Kynurenine/alpha-aminoadipate aminotransferase, mitochondrial (AADAT), Homo sapiens [Q8N5Z0]

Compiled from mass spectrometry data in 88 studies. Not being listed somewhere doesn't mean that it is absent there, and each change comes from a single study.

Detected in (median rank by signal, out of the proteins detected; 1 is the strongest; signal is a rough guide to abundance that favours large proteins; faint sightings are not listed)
- primary hepatocytes | rank 630 of 4900 (3 studies, 420 to 740)
- prostate tumor orthograft (Homo sapiens with Mus musculus) | rank 520 of 2700 (1 study)
- hepatocytes | rank 730 of 3500 (7 studies, 520 to 1100)
- liver | rank 1200 of 4700 (19 studies, middle half 1100 to 1400)
- LNCaP cells | rank 1600 of 6000 (7 studies, 530 to 2600)
- prostate cancer cells | rank 1500 of 4200 (2 studies, 510 to 2400)
- Merkel cell carcinoma xenograft tumor (Homo sapiens with Mus musculus) | rank 2800 of 11000 (1 study)
- cultured adipocytes | rank 2100 of 6000 (1 study)
- hepatocyte spheroids | rank 1600 of 3200 (3 studies, 1200 to 1900)
- induced hepatocytes | rank 2200 of 5900 (1 study)
- cerebral cortex | rank 2600 of 6100 (2 studies, 780 to 4500)
- iPSC-derived dopaminergic neurons | rank 3400 of 8800 (1 study)
- liver spheroids | rank 2800 of 5900 (1 study)
- kidney tubulointerstitium | rank 3700 of 6800 (1 study)
- RKO cells | rank 4000 of 7300 (2 studies, 3000 to 4900)
- brain | rank 3700 of 6300 (1 study)
- cerebral organoids | rank 3600 of 6100 (1 study)
- kidney | rank 3900 of 6400 (1 study)
- kidney tubules | rank 3500 of 5000 (1 study)
- D283 Med cells | rank 4900 of 9600 (1 study)
- SEM cells | rank 4500 of 8100 (1 study)
- iPSC-derived cardiomyocytes | rank 3900 of 6000 (1 study)
- kidney cortex | rank 4000 of 6200 (1 study)
- GP2d cells | rank 4000 of 6200 (1 study)
- U2OS cells | rank 4700 of 8000 (1 study)
- prefrontal cortex | rank 4900 of 8500 (1 study)
- iPSC-derived neurons | rank 4400 of 6900 (3 studies, 4300 to 4800)
- induced neurons | rank 5200 of 8000 (2 studies, 4200 to 6100)
- lymphoma cell lines | rank 6200 of 9100 (1 study)
- A375 cells | rank 6200 of 9000 (1 study)

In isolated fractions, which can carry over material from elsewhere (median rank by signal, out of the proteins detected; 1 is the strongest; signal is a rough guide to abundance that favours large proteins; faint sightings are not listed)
- liver, mitochondria | rank 71 of 520 (1 study)

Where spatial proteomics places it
- mitochondrion | NCI-H1975 cells

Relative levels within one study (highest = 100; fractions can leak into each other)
- HCC2157 cells 100, HCC1599 cells 75, HCC1937 cells 60, SUM185PE cells 50, down to BT-549 cells 31
- hepatocytes 100, Kupffer cells 2
- COG-LL-402h cells 100, RCH-ACV cells 91, Kasumi-9 cells 73, LC4-1 cells 72, down to MHH-CALL-4 cells 7
- LNCaP cells 100, HepG2 cells 2, U2OS cells 2, RKO cells 1, down to A549 cells 1

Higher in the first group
- human 22Rv1 prostate cancer cells vs human RWPE-1 benign prostate epithelial cells; 22Rv1 prostate cancer cells vs benign RWPE-1 cells, both in MEM: quantified only in 22Rv1 (n=3)
- 10-week cortical organoids differentiated from human induced pluripotent stem cells vs human induced pluripotent stem cells (UCLiOO017-A-1 line); cortical organoids (IDMA medium) vs undifferentiated iPSCs: quantified only in IDMA organoid (n=3)
- 10-week cortical organoids differentiated from human induced pluripotent stem cells vs human induced pluripotent stem cells (UCLiOO017-A-1 line); cortical organoids (BrainPhys medium) vs undifferentiated iPSCs: quantified only in BrainPhys organoid (n=3)
- human GSC456 glioblastoma stem cells; YRDC knockdown vs control knockdown, both in high threonine medium: 1.4-fold (n=4)
- NP-40-soluble fraction of human IMR90 lung fibroblasts; replicative senescent vs proliferative, both ATP-supplemented: 1.7-fold (n=4)
- induced hepatocytes differentiated from human iPSCs in culture vs human induced pluripotent stem cells; induced hepatocytes vs iPSCs, both control: quantified only in iHep control (n=5)
- human hiPSC-derived Ngn2-induced neurons vs human hiPSCs; Ngn2-induced neurons (18 days) vs hiPSCs: 6.6-fold (n=2)
- H9 human embryonic stem cells differentiating into induced neurons by NGN2 induction; day 1 vs day 0 of neuronal differentiation: 1.6-fold (n=2)
- H9 human embryonic stem cells differentiating into induced neurons by NGN2 induction; day 2 vs day 0 of neuronal differentiation: 1.6-fold (n=2)
- H9 human embryonic stem cells differentiating into induced neurons by NGN2 induction; day 4 vs day 0 of neuronal differentiation: 2.4-fold (n=2)
- H9 human embryonic stem cells differentiating into induced neurons by NGN2 induction; day 6 vs day 0 of neuronal differentiation: 3.3-fold (n=2); this study has 3 more such comparisons
- human iPSC-derived cells carrying doxycycline-inducible NGN2, cultured feeder-free; day 7 of neuronal induction vs undifferentiated iPSCs: 3.5-fold (n=3)
- human iPSC-derived cells carrying doxycycline-inducible NGN2, cultured feeder-free; day 14 of neuronal induction vs undifferentiated iPSCs: 4.3-fold (n=3)
- human induced pluripotent stem cells differentiated into keratinocytes in culture; day 17 of differentiation vs day 0: 3.5-fold (n=5)
- human KOLF2.1J iPSCs differentiated into neurons in culture; day 10 of neuronal differentiation vs undifferentiated iPSCs: 1.7-fold (n=5)
- human KOLF2.1J iPSCs differentiated into neurons in culture; day 14 of neuronal differentiation vs undifferentiated iPSCs: 2.1-fold (n=5)
- human KOLF2.1J iPSCs differentiated into neurons in culture; day 21 of neuronal differentiation vs undifferentiated iPSCs: 2-fold (n=5)
- human Ff-I01 iPSCs differentiated into hepatocyte-like cells in 2D culture; day 7 of differentiation vs day 0 iPSCs: 2.1-fold (n=3)
- human Ff-I01 iPSCs differentiated into hepatocyte-like cells in 2D culture; day 9 of differentiation vs day 0 iPSCs: 2.4-fold (n=3)
- human Ff-I01 iPSCs differentiated into hepatocyte-like cells in 2D culture; day 11 of differentiation vs day 0 iPSCs: 3.9-fold (n=3)
- human Ff-I01 iPSCs differentiated into hepatocyte-like cells in 2D culture; day 13 of differentiation vs day 0 iPSCs: 6.6-fold (n=3); this study has 2 more such comparisons
- human K029A melanoma cells; chronic BRAF-inhibitor resistant vs parental, both DMSO-treated: 3.1-fold (n=3)
- human LNCaP prostate cancer cells vs human RWPE-1 benign prostate epithelial cells; LNCaP prostate cancer cells vs benign RWPE-1 cells, both in MEM: quantified only in LNCaP (n=3)
- human LNCaP cells; compound T (48 h) vs DMSO: 1.6-fold (n=3)
- human PaTu-8988T pancreatic cancer cells; 5 uM brequinar (24 h) vs DMSO: 1.4-fold (n=3)
- human PC3 prostate cancer cells vs human RWPE-1 benign prostate epithelial cells; PC3 prostate cancer cells vs benign RWPE-1 cells, both in MEM: quantified only in PC3 (n=3)
- in vitro differentiated human SGBS adipocytes; 10 µM TBBPA vs DMSO (8 days): 2.2-fold (n=4)
- human SH-SY5Y neuroblastoma cells; differentiation for 10 days vs undifferentiated, wild type: 1.7-fold (n=3)

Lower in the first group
- human BT-474 breast cancer cells; trastuzumab-resistant vs parental: 3.3-fold
- human Caco-2 cells; TNFa-mix vs untreated: 1.9-fold (n=6)
- human HCT116 colorectal cancer cells; BRG1 knockout after 8 months vs early time point: 1.3-fold (n=2)
- human HCT116 cells with auxin-inducible degron-tagged UPF1; auxin-induced UPF1 depletion (24 h) vs DMSO: 1.5-fold (n=4)
- 3D spheroids of primary human hepatocytes; two weeks vs one week in culture, untreated: 1.7-fold (n=3)
- human induced pluripotent stem cells 201B7 vs human dermal fibroblasts HDF1388 in culture; iPSC 201B7 vs parental dermal fibroblasts: 39-fold (n=3)
- human induced pluripotent stem cells differentiated into keratinocytes in culture; passage 0 vs day 17 of differentiation: 1.7-fold (n=5)
- liver tissue from patients with hepatocellular carcinoma; hepatocellular carcinoma tumor vs adjacent non-tumor tissue: 12-fold (n=124)
- liver tissue of hepatocellular carcinoma patients; hepatocellular carcinoma tumor vs matched adjacent non-tumor tissue: 11-fold (n=8)
- immune cell-depleted cell pellets (tumor, hepatocyte and stromal cells) from liver tissue of patients with hepatocellular carcinoma; hepatocellular carcinoma tumor vs adjacent non-tumorous liver: 6.7-fold (n=29)
- in vitro differentiated human SGBS adipocytes; 10 µM TBBPS vs DMSO (4 days): 1.8-fold (n=4)
- human U251 glioblastoma cells under continuous temozolomide treatment; temozolomide for 6 days vs untreated: 2.9-fold (n=5)

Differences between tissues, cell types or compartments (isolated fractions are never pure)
- Homo sapiens; liver sinusoidal endothelial cells vs hepatocytes: quantified only in Hepatocytes (n=3)